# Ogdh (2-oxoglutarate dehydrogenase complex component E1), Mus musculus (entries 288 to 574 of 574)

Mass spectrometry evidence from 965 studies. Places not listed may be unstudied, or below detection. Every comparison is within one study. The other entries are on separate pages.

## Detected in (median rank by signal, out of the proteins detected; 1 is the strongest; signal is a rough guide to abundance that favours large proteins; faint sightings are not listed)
peritoneal macrophages [no. 850 of 6800 (1 study)]
pancreatic cancer organoids [no. 740 of 5100 (1 study)]
muscle stem cells [no. 790 of 5900 (2 studies, 400 to 1200)]
Hoxb8-FL cells [no. 540 of 2600 (1 study)]
MEF cells [no. 770 of 5100 (1 study)]
hematopoietic stem cells [no. 420 of 1500 (3 studies, 380 to 560)]
fetal liver HSPCs [no. 680 of 3800 (1 study)]
lens [no. 620 of 3100 (2 studies, 550 to 690)]
splenic CD4+ T cells [no. 470 of 1700 (1 study)]
embryonic stem cells [no. 800 of 4900 (26 studies, middle half 620 to 1200)]
skin [no. 590 of 2600 (4 studies, 340 to 710)]
embryonic fibroblasts [no. 800 of 4800 (26 studies, middle half 540 to 1000)]
AML12 cells [no. 740 of 4100 (3 studies, 630 to 1200)]
mini-oocytes [no. 910 of 6000 (1 study)]
bone marrow neutrophils [no. 730 of 3700 (4 studies, 460 to 840)]
intestinal villus [no. 390 of 1000 (1 study)]
cochlea [no. 440 of 1300 (1 study)]
induced regulatory T cells [no. 750 of 3800 (1 study)]
prostate [no. 680 of 3100 (2 studies, 580 to 780)]
nucleus pulposus [no. 800 of 4300 (1 study)]
colonic mucus [no. 480 of 1500 (1 study)]
γδT17 cells [no. 970 of 6100 (1 study)]
calvarial osteoblasts [no. 870 of 4800 (1 study)]
colon tuft cells [no. 370 of 830 (1 study)]
immortalized bone marrow-derived macrophages [no. 850 of 4400 (5 studies, 590 to 950)]
cortical GFP-negative cells [no. 810 of 3900 (2 studies, 750 to 870)]
Th17 cells [no. 870 of 4600 (2 studies, 650 to 1100)]
CLU177 cells [no. 830 of 4100 (1 study)]
suprachiasmatic nucleus [no. 530 of 1500 (1 study)]
pluripotent stem cells [no. 1200 of 7000 (1 study)]
CGR8 cells [no. 1100 of 6000 (1 study)]
marginal zone B cells [no. 980 of 4900 (1 study)]
splenic marginal zone B cells [no. 980 of 4900 (1 study)]
LSK hematopoietic stem and progenitor cells [no. 560 of 1500 (1 study)]
Pfa1 cells [no. 930 of 4100 (1 study)]
pre-B cells [no. 800 of 3000 (2 studies, 600 to 1000)]
small cell lung cancer cells [no. 1100 of 5700 (1 study)]
tail tendon [no. 720 of 2300 (1 study)]
granulosa cells [no. 850 of 3200 (1 study)]
Hoxb8-derived neutrophils [no. 940 of 3900 (1 study)]
neocortex [no. 1100 of 5100 (1 study)]
abscess interface (Mus musculus with Staphylococcus aureus) [no. 720 of 2200 (1 study)]
lung tumor-derived cells [no. 660 of 1800 (1 study)]
C2C12 myoblasts [no. 660 of 1700 (1 study)]
back skin dermis [no. 690 of 1900 (1 study)]
ear dermis [no. 720 of 2000 (1 study)]
kidney abscess (Mus musculus with Staphylococcus aureus) [no. 750 of 2100 (1 study)]
3T3-L1 adipocytes [no. 900 of 3000 (1 study)]
mammary xenograft tumor (Homo sapiens with Mus musculus) [no. 1500 of 8100 (1 study)]
round spermatids [no. 1300 of 6100 (2 studies, 910 to 1700)]
GT1-7 cells [no. 1000 of 3700 (1 study)]
RIL-175 cells [no. 790 of 1900 (1 study)]
Hoxb8 progenitor cells [no. 1300 of 4800 (1 study)]
cornea [no. 590 of 1000 (2 studies, 580 to 600)]
RAW264.7 cells (Mus musculus with Streptococcus suis) [no. 990 of 2800 (1 study)]
activated T cells [no. 940 of 2300 (1 study)]
pancreatic cancer cells [no. 1700 of 7100 (1 study)]
renal proximal tubule cells [no. 890 of 2000 (1 study)]
bone marrow-derived macrophages (Mus musculus with Mycobacterium avium) [no. 920 of 2100 (1 study)]
Hepa 1-6 cells [no. 1600 of 6100 (2 studies, 990 to 2200)]
cone photoreceptors [no. 700 of 1100 (1 study)]
Pfa1 embryonic fibroblasts [no. 940 of 1900 (1 study)]
intestinal crypt (Paneth cell-enriched) [no. 690 of 1000 (1 study)]
lung adenocarcinoma cells [no. 1600 of 5500 (1 study)]
urine [no. 1000 of 2000 (1 study)]
mast cells [no. 2000 of 6600 (1 study)]
synovial fluid cells [no. 1400 of 3100 (1 study)]
saliva [no. 1300 of 2700 (1 study)]
cardiac endothelial cells [no. 1200 of 2100 (1 study)]
cerebrospinal fluid [no. 1100 of 1700 (2 studies, 370 to 1900)]
CT26 cells [no. 1200 of 2100 (1 study)]
pancreatic ductal adenocarcinoma xenograft (Homo sapiens with Mus musculus) [no. 1500 of 2800 (1 study)]

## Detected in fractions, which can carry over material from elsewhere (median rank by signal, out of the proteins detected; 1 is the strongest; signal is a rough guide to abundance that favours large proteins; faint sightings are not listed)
brown adipose tissue, mitochondria [no. 8 of 1100 (6 studies, 5 to 10)]
kidney, extracted fraction [no. 13 of 2300 (1 study)]
heart left ventricle, soluble fraction [no. 29 of 3800 (1 study)]
gastrocnemius muscle, soluble fraction [no. 33 of 4300 (1 study)]
macrophages, ribosomes [no. 22 of 1400 (1 study)]
kidney tubular epithelial cells, mitochondria [no. 23 of 1400 (1 study)]
kidney, mitochondria [no. 28 of 1600 (1 study)]
urinary bladder, integral membranes [no. 32 of 1800 (1 study)]
skeletal muscle, integral membranes [no. 25 of 1100 (1 study)]
primary hepatocytes, insoluble fraction [no. 36 of 2200 (1 study)]
heart, membranes [no. 51 of 3800 (2 studies)]
brown adipocytes, mitochondria [no. 55 of 3200 (1 study)]
forebrain, integral membranes [no. 45 of 1900 (1 study)]
cerebral cortex, synaptoneurosomes [no. 78 of 5500 (2 studies, 68 to 88)]
small intestinal epithelial cells, membranes [no. 85 of 6400 (1 study)]
skeletal muscle, mitochondria [no. 20 of 340 (3 studies, 9 to 60)]
mesothelial cells, membranes [no. 97 of 6000 (1 study)]
skeletal muscle, cytosol [no. 49 of 1500 (1 study)]
cerebral cortex, synaptosomes [no. 110 of 6400 (2 studies, 65 to 150)]
primary myoblasts, cytoplasm [no. 82 of 3800 (1 study)]
lung, integral membranes [no. 65 of 2200 (1 study)]
brain, mitochondria [no. 73 of 2400 (3 studies, 58 to 120)]
heart, integral membranes [no. 55 of 1100 (1 study)]
spinal cord, insoluble fraction [no. 110 of 3800 (1 study)]
embryonic fibroblasts, membranes [no. 100 of 3700 (1 study)]
heart, decellularized extracellular matrix [no. 91 of 2600 (1 study)]
brain, synaptoneurosomes [no. 120 of 4300 (1 study)]
brain, synaptic vesicles [no. 100 of 3100 (1 study)]
skeletal muscle, soluble fraction [no. 100 of 3100 (1 study)]
synaptosomes [no. 87 of 2300 (2 studies, 81 to 93)]
hippocampus, FACS-sorted mossy fiber synaptosomes [no. 93 of 2400 (1 study)]
striatum, synaptic mitochondria [no. 62 of 1000 (1 study)]
heart, mitochondria [no. 60 of 890 (14 studies, middle half 26 to 73)]
striatum, synaptosomes [no. 180 of 7800 (1 study)]
kidney, integral membranes [no. 87 of 1700 (1 study)]
triceps brachii muscle, soluble fraction [no. 60 of 720 (1 study)]
kidney, nuclear extract [no. 190 of 7200 (1 study)]
striatum, crude synaptosomes [no. 66 of 830 (1 study)]
retina, membranes [no. 150 of 4200 (1 study)]
brain, membranes [no. 140 of 3700 (4 studies, 44 to 210)]
lung, nuclear extract [no. 210 of 7400 (1 study)]
cerebral cortex, synaptic membranes [no. 81 of 1100 (1 study)]
retina photoreceptor segments, photoreceptor segments [no. 140 of 3000 (1 study)]
hippocampus, synaptosomes [no. 160 of 3900 (6 studies, 65 to 330)]
intestinal organoids, mitochondria [no. 140 of 2700 (1 study)]
skeletal muscle, myofibrillar fraction [no. 87 of 1100 (1 study)]
prefrontal cortex, synaptic membranes [no. 160 of 3100 (1 study)]
liver, cytoplasm [no. 260 of 6600 (1 study)]
striatum synaptosomes, synaptosomes [no. 170 of 2500 (1 study)]
brain and spinal cord, myelin [no. 220 of 4400 (1 study)]
splenic dendritic cells, intracellular compartment [no. 130 of 1500 (1 study)]
bone marrow, membranes [no. 340 of 8500 (1 study)]
small intestine, extracellular vesicles [no. 110 of 900 (1 study)]
liver, mitochondria [no. 160 of 1800 (8 studies, middle half 140 to 220)]
cerebellum, synaptic membranes [no. 210 of 3000 (1 study)]
hippocampus, autophagic vesicles [no. 170 of 1800 (1 study)]
hepatic stellate cells, membranes [no. 250 of 3900 (1 study)]
triceps brachii muscle, myofibrillar fraction [no. 92 of 460 (1 study)]
spleen, integral membranes [no. 200 of 2200 (1 study)]
hippocampus, synaptic membranes [no. 230 of 2900 (1 study)]
hippocampus, P2 membrane fraction [no. 240 of 2900 (1 study)]
pancreas, soluble fraction [no. 290 of 4000 (1 study)]
lung, soluble fraction [no. 200 of 1900 (1 study)]
striatum, synaptic membranes [no. 240 of 2700 (2 studies, 190 to 290)]
liver, nuclear extract [no. 390 of 6500 (1 study)]
cerebellar neurons, axons [no. 160 of 1100 (1 study)]
intestine, integral membranes [no. 240 of 1900 (1 study)]
brain, synaptosomes [no. 230 of 1800 (1 study)]
inferior colliculus, synaptosome-enriched P2 fraction [no. 410 of 4700 (1 study)]
liver, membranes [no. 350 of 3500 (1 study)]
neocortex, 80S ribosomes [no. 280 of 2200 (1 study)]
cerebral cortex, cytosol [no. 610 of 8200 (1 study)]
gonadal white adipocytes, culture medium [no. 560 of 6900 (1 study)]
C2C12 cells, cytoplasm [no. 580 of 6900 (1 study)]
lung, insoluble fraction [no. 340 of 2000 (1 study)]
cortical neuron soma, soma [no. 600 of 5800 (1 study)]
tail tendon, soluble fraction [no. 400 of 2600 (1 study)]
skeletal muscle, insoluble fraction [no. 340 of 1800 (1 study)]
brain, myelin [no. 320 of 1600 (1 study)]
brain, nucleus [no. 450 of 3100 (1 study)]
liver, extracellular vesicles [no. 320 of 1400 (1 study)]
cerebral cortex, synaptic fraction [no. 360 of 1700 (1 study)]
hippocampus, cytosol [no. 790 of 7800 (1 study)]
cortical neurons, axons [no. 330 of 1100 (1 study)]
iKras PDAC cells, OOPS organic phase [no. 520 of 2600 (1 study)]
Neuro-2a cells, soluble fraction [no. 370 of 1300 (1 study)]
adipocytes, extracellular vesicles [no. 450 of 1800 (1 study)]
embryonic stem cells, nuclear extract [no. 610 of 3200 (2 studies, 500 to 720)]
C2C12 cells, nucleus [no. 840 of 5800 (1 study)]
cortical neurons, membranes [no. 490 of 1900 (1 study)]
hepatic stellate cells, cytosol [no. 650 of 3100 (1 study)]
embryonic stem cells, nucleus [no. 950 of 6700 (1 study)]
retina outer nuclear layer, outer nuclear layer [no. 660 of 3200 (1 study)]
GT1-7 cells, mitochondria [no. 700 of 3400 (1 study)]
GT1-7 cells, light organelle pellet [no. 720 of 3500 (1 study)]
stem cells, chromatin [no. 820 of 4300 (1 study)]
primary hepatocytes, culture medium [no. 680 of 2900 (1 study)]
embryonic fibroblasts, chromatin gradient fraction 2 [no. 570 of 1900 (1 study)]
cortical neuron neurites, neurites [no. 930 of 4500 (1 study)]
small intestinal epithelial cells, cytosol [no. 990 of 4900 (1 study)]
embryonic stem cells, cytosol [no. 810 of 3300 (1 study)]
bone marrow neutrophils, neutrophil extracellular traps (Mus musculus with SFTS virus) [no. 940 of 4200 (1 study)]
iKras PDAC cells, RNA-bound proteins (OOPS interface) [no. 780 of 2600 (1 study)]
lung, extracellular vesicles [no. 930 of 3600 (1 study)]
brain microvessels, microvascular fragments [no. 1700 of 9100 (1 study)]

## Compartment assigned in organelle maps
mitochondrion [kidney, liver, tibialis anterior muscle, E14TG2a cells, RAW264.7 cells]

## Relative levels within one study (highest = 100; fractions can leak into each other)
right ventricle 100, left ventricle 96, left atrium 57, right atrium 50
kidney 100, brain 50, liver 41
intestinal smooth muscle 100, intestinal villus 78, intestinal crypt (Paneth cell-enriched) 34
kidney 100, lung 35, spleen 6, thymus 6
kidney 100, brain 47, liver 34
heart 100, skeletal muscle 42, kidney 18, stomach 12, down to liver 4
dorsal spinal cord 100, dorsal root ganglion 47, paw skin 40, sciatic nerve 32
fractions of 4T1 cells: blebbisomes 100, motile vesicles 96, 2800 g pellet 37, large extracellular vesicles 9, down to small extracellular vesicles 1

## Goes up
trametinib plus nintedanib (7 days) vs untreated [secreted proteins in concentrated culture supernatant of mouse 9091 pancreatic cancer cells]: 5.7-fold (n=3)
4 weeks vs 1 week of age [brain of C57BL/6J mice]: 2.3-fold (n=9)
insulin (10 nM, 6 h) vs untreated [conditioned serum-free medium of differentiated C2C12 myotubes]: 1.6-fold (n=5)
CYLD-deficient vs wild-type, day 3 of reprogramming [mouse embryonic fibroblasts and early iPSC colonies during reprogramming with Yamanaka factors]: 1.7-fold (n=3)
Lonp1 siRNA knockdown (48 h) vs non-targeting siRNA [immortalized mouse embryonic fibroblasts]: 1.7-fold (n=3)
Clpp knockout plus Lonp1 knockdown vs control [immortalized mouse embryonic fibroblasts]: 1.5-fold (n=3)
COX10 knockout vs wild type [gastrocnemius muscle of adult male mice]: 1.5-fold (n=3)
Ssbp1 knockout vs control [ultrapure mitochondria isolated from hearts of 17-week-old mice]: 1.8-fold (n=5)
Nrf2 knockout vs wild type [hippocampus of mice]: 1.7-fold (n=6)
hypoxia (10% O2) 48 h vs normoxia [mouse HL-1 cardiomyocyte cells]: 1.5-fold (n=3)
day 4 neutrophils vs day 0 progenitors, control cells [neutrophils differentiated from mouse Hoxb8 cells for 4 days vs mouse Hoxb8 cell-derived progenitors, before differentiation]: 1.7-fold (n=3)
differentiated enterocyte-like state (Wnt inhibition with IWP-2) vs crypt-like state (Wnt stimulation with CHIR99021) [mini-gut organoids grown from mouse Lgr5+ intestinal stem cells in Matrigel]: 2.4-fold (n=3)
differentiated (Wnt inhibition, IWP-2) vs crypt-like (Wnt stimulation, CHIR99021) [mini-gut organoids grown in Matrigel from mouse Lgr5+ intestinal stem cells]: 2.4-fold (n=3)
Foxn1 overexpression vs GFP control, both in normoxia [cultured mouse keratinocytes co-cultured with dermal fibroblasts]: 1.6-fold
Foxn1 overexpression vs GFP control, both in hypoxia [cultured mouse keratinocytes co-cultured with dermal fibroblasts]: 1.8-fold
4 weeks vs 1 week of age [kidney of C57BL/6J mice]: 3-fold (n=10)
AML1-ETO-driven vs MLL-AF9-driven leukemia [leukemia stem cell-enriched GFP+Kit+ bone marrow cells from mice transplanted with LSK cells transduced with an oncogene]: 1.7-fold (n=4)
DEN-induced tumor vs saline-treated liver [mitochondria isolated from liver of adult C3H/HeJ mice]: 1.6-fold (n=8)
MYC-driven hepatocellular carcinoma (MYC on) vs normal liver (MYC off) [liver of LAP-tTA/tetO-MYC mice]: 2.6-fold (n=9)
IMT vs vehicle, both on a high-fat diet [liver tissue of adult male C57BL/6N mice on a high-fat diet]: 1.5-fold (n=3)
liver-specific Lonp1 knockout vs wild type [liver of mice]: 2.6-fold (n=3)
long-acting glucagon analogue vs vehicle, chow diet [liver of mice]: 2.4-fold (n=4)
long-acting glucagon analogue vs vehicle, wild type on high-fat diet [liver of mice]: 1.8-fold (n=4)
osmotic stress (sucrose 450 mosm/L, 24 h) vs control medium, both mock transfected [mouse embryonic fibroblast (MEF) cells]: 1.7-fold (n=5)
P0 vs E17 [neocortex lysate of CD-1 mice]: 1.6-fold (n=3)
valinomycin with oleic acid vs valinomycin alone [mouse NIH-3T3 fibroblasts]: 1.7-fold (n=3)
24 h 2D culture of primary hepatocytes vs whole liver [primary hepatocytes isolated from liver of adult male C57BL/6NTac mice and 2D-cultured vs liver of adult male C57BL/6NTac mice]: 3.1-fold (n=8)
Ube2h conditional knockout (Vav1-Cre) vs wild type [sorted blood reticulocytes of mice]: 1.3-fold (n=3)
cold (5 °C) vs thermoneutral (30 °C), 3 weeks [subcutaneous white adipose tissue of male C57BL/6J mice]: 5-fold (n=5)
5% protein vs 20% protein diet, both high-carbohydrate, wild type [white adipose tissue of mice]: 2.7-fold (n=4)

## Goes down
Lactobacillus reuteri lysate vs untreated, day 8 of differentiation [3T3-L1 adipocytes differentiated in culture]: 1.6-fold (n=4)
blastocyst vs full-grown oocyte [blastocysts from C57BL/6J female x PWK/PhJ male mice, cultured in vitro from 8-cell embryos vs full-grown oocytes of C57BL/6J female mice]: 1.6-fold (n=2)
mTOR inhibitor (5 days) vs normal E4.5 [single pre-implantation mouse embryos]: 1.6-fold (n=4)
cold (6 °C) for 3 days vs thermoneutrality (30 °C) [crude mitochondrial fraction from brown adipose tissue of adult mice]: 1.6-fold (n=3)
Cct8 knockout vs wild type, resting [naive CD4 T cells sorted from lymph nodes of mice]: 2.2-fold (n=3)
neonatal vs normal-hearing adult [cochleae of male BALB/c mice vs cochleae of adult male BALB/c mice]: 2.7-fold (n=3)
wild-type C. rodentium-attached cells (6 dpi) vs uninfected [EpCAM+ colonic epithelial cells sorted from distal colon of C57BL/6 mice]: 1.6-fold (n=3)
CRM12 C. rodentium-attached cells (6 dpi) vs uninfected [EpCAM+ colonic epithelial cells sorted from distal colon of C57BL/6 mice]: 1.3-fold (n=3)
Usp30 knockout vs wild type, IL-2 maintained [in vitro activated cytotoxic T lymphocytes from mouse, maintained in IL-2]: 3.2-fold (n=4)
Usp30 knockout vs wild type, both restimulated with anti-CD3 for 4.5 h [in vitro activated cytotoxic T lymphocytes from mouse, maintained in IL-2]: 2.8-fold (n=4)
Usp30 knockout vs wild type, both restimulated with anti-CD3 for 4.5 h plus cycloheximide [in vitro activated cytotoxic T lymphocytes from mouse, maintained in IL-2]: 3.4-fold (n=4)
serum/LIF steady state vs 2iL ground state [mouse E14Tg2a embryonic stem cells]: 1.9-fold (n=3)
RAPIDASH eluate vs sucrose cushion pellet [ribosome-associated proteins enriched by RAPIDASH from mouse E14 embryonic stem cells vs ribosome-containing sucrose cushion pellet from mouse E14 embryonic stem cells]: 1.6-fold (n=3)
8 weeks high-fat diet vs 8 weeks regular chow [epididymal visceral white adipose tissue of mice]: 1.5-fold (n=5)
4 weeks high-fat diet then 4 weeks chow vs 8 weeks regular chow [epididymal visceral white adipose tissue of mice]: 1.8-fold (n=5)
heterozygous Chchd10 mutant knock-in vs wild type [heart tissue of mice]: 1.4-fold (n=4)
Rbm20 R636Q knock-in vs wild type [NP-40 soluble fraction of left ventricles of 14-17 week old mice]: 1.3-fold (n=6)
Kras G12D induction (doxycycline 24 h) vs uninduced [RNA-crosslinked protein interface fraction (OOPS) of mouse iKras pancreatic ductal adenocarcinoma cells]: 1.6-fold (n=6)
Pam3CSK4 priming then transfected Kdo2-lipid A vs untreated [immortalized bone-marrow-derived macrophages from mice]: 1.6-fold (n=3)
Pam3CSK4 priming then transfected lipid IVa vs untreated [immortalized bone-marrow-derived macrophages from mice]: 2.3-fold (n=3)
wild-type Citrobacter rodentium infection vs uninfected [intestinal epithelial cells isolated from the colon of mice]: 1.3-fold (n=2)
unilateral ureteral obstruction vs sham operation [kidney of adult mice]: 3.7-fold (n=5)
IgE and IL-4 vs untreated [cultured primary mouse mast cells]: 1.6-fold (n=4)
4F mini-oocytes (day 21) vs in vivo fully grown oocytes [oocyte-like cells (mini-oocytes) induced in culture from mouse embryonic stem cells vs fully grown oocytes collected from ovaries of mice]: 3-fold (n=3)
8F mini-oocytes (day 21) vs in vivo fully grown oocytes [oocyte-like cells (mini-oocytes) induced in culture from mouse embryonic stem cells vs fully grown oocytes collected from ovaries of mice]: 2.4-fold (n=3)
valinomycin vs vehicle [mouse NIH-3T3 fibroblasts]: 2.4-fold (n=3)
Pkp2 conditional knockout vs control [right ventricle of mice]: 1.4-fold (n=5)
Tmem232 knockout vs wild type [sperm from the cauda epididymis of 8-week-old male mice]: 1.6-fold (n=3)

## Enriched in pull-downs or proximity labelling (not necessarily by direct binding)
Twinkle-APEX2 vs empty vector [APEX2 proximity-labelling streptavidin pull-downs from mouse C2C12 myoblasts]: quantified only in Twinkle-APEX2 (n=3)
Twinkle-K320E-APEX2 vs empty vector [APEX2 proximity-labelling streptavidin pull-downs from mouse C2C12 myoblasts]: quantified only in K320E-APEX2 (n=3)
VGLL3-Flag pull-down vs empty vector control, differentiated myotubes [anti-FLAG pull-downs from mouse C2C12 myotubes differentiated for 72 h and transduced with retrovirus]: 2.4-fold (n=3)
BioID2-CLUH vs GFP-BioID2 [streptavidin pull-downs of biotinylated proteins from embryoid bodies derived from mouse E14 embryonic stem cells]: quantified only in EB BioID2-CLUH (n=3)
cilia-targeted BioID2 vs BioID2 alone, both wild type [streptavidin pull-downs from biotin-labelled mouse IMCD3 cells]: 2.7-fold (n=6, technical repeats)
cilia-targeted BioID2 vs BioID2 alone, in Dlg1 knockout cells [streptavidin pull-downs from mouse IMCD3 cells expressing BioID2 fusion constructs]: 2.1-fold (n=6, technical repeats)
photocatalyst CAT-S labeling vs no-catalyst control [streptavidin pull-downs of mitochondrial proximity-labeled proteins from dissociated kidney cells of healthy C57BL/6 mice]: 2.1-fold (n=3)
APEX2-CCNF biotinylation with biotin-phenol vs without biotin-phenol [streptavidin pull-downs from mouse N2a cells stably expressing myc-APEX2-CCNF]: 9.4-fold (n=3)
BIN1 isoform 1-TurboID vs cytosolic TurboID proximity labeling [streptavidin pull-downs of TurboID-biotinylated proteins from mouse N2a neuroblastoma cells stably expressing TurboID, labelled with 50 µM biotin for 30 min]: 2.3-fold (n=3)
SSBP1 antibody vs PABPC1 antibody [antibody-guided proximity-labeling pull-downs from mouse RAW264.7 macrophage cells]: 3.6-fold (n=3)
TurboID-TTP pull-down vs TurboID alone, both after epoxomicin for 4 h [streptavidin pull-downs of biotinylated proteins from mouse RAW264.7 macrophage cells expressing TurboID]: 3.3-fold (n=3)
wild-type Cplx4 peptide pull-down vs SNARE-binding-deficient mutant Cplx4 peptide pull-down [Cplx4 peptide affinity purifications from detergent extracts of adult mouse retina]: 2.7-fold (n=6, technical repeats)

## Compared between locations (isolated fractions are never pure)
MoVes vs small EVs [extracellular vesicles from mouse 4T1 breast cancer cells]: 150-fold higher (n=3)
MoVes vs large EVs [extracellular vesicles from mouse 4T1 breast cancer cells]: 9.4-fold higher (n=3)
MDVs vs parental mitochondria, PINK1 wild-type [Mus musculus brain]: 2.4-fold lower (n=3)
MDVs vs parental mitochondria, PINK1 knockout [Mus musculus brain]: 2.8-fold lower (n=3)
pericentric heterochromatin vs whole nuclei, brain [Mus musculus brain]: 59-fold lower (n=3)
tuft cells vs secretory progenitors and deep crypt secretory cells [Mus musculus]: 3-fold lower (n=3)
GFP-positive interneurons vs GFP-negative cells, both from sham mice [Mus musculus]: 1.9-fold lower (n=6)
dorsal spinal cord vs dorsal root ganglia [Mus musculus]: 2.2-fold higher (n=6)
crypt region (Paneth cell-enriched) vs villi [laser-capture microdissected regions of mouse small intestine]: 2.3-fold lower (n=3)
crypt region (Paneth cell-enriched) vs smooth muscle [laser-capture microdissected regions of mouse small intestine]: 2.9-fold lower (n=3)
kidney vs brain [Mus musculus]: 2-fold higher (n=2)
kidney vs brain [Mus musculus]: 2.1-fold higher (n=2)
kidney vs liver, ZT4 [Mus musculus nuclear extract]: 2-fold higher (n=3)
kidney vs liver, ZT7 [Mus musculus nuclear extract]: 2.9-fold higher (n=3)
kidney vs liver, ZT10 [Mus musculus nuclear extract]: 3-fold higher (n=3)
left atrium vs left ventricle [heart tissue of mice]: 1.7-fold lower (n=3)
Lgr5-high cells vs Lgr5-low cells [Mus musculus]: 2-fold lower (n=12)
lobule layer 8 vs lobule layer 1 [hepatocytes sorted by CD73 and E-cadherin from mouse liver]: 1.6-fold higher (n=5)
liver vs kidney [Mus musculus]: 1.4-fold lower (n=4)
pericentric heterochromatin vs whole nuclei, liver [Mus musculus liver]: 35-fold lower (n=3)
liver vs brain [Mus musculus]: 1.4-fold lower (n=2)
lung vs kidney [Mus musculus]: 3.2-fold lower (n=3)
lung vs liver, ZT7 [Mus musculus nuclear extract]: 2.2-fold higher (n=3)
outer nuclear layer vs photoreceptor segments, in control mice [Mus musculus]: 6.5-fold lower (n=6)
right atrium vs right ventricle [heart tissue of mice]: 2-fold lower (n=3)
type IIx vs type I fibers [myosin-heavy-chain-immunolabeled, laser-microdissected skeletal muscle fibers from soleus and tibialis anterior of wild-type mice]: 1.9-fold higher (n=13)
epithelial cell-enriched fraction vs whole jejunum tissue [Mus musculus]: 2.1-fold higher (n=9)
TIS vs parental cell lysate [Mus musculus T-cell blasts]: 7-fold lower (n=3)
TIS vs parental cell lysate [Mus musculus T-cell blasts]: 2.1-fold lower (n=3)
exosomes vs parental cell lysate [Mus musculus T-cell blasts]: 12-fold lower (n=3)

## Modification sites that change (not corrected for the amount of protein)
S159 phosphorylation (Q60597): chronic insulin vs untreated, both insulin-stimulated [mouse 3T3-L1 adipocytes differentiated in culture]: 2.1-fold lower (n=4)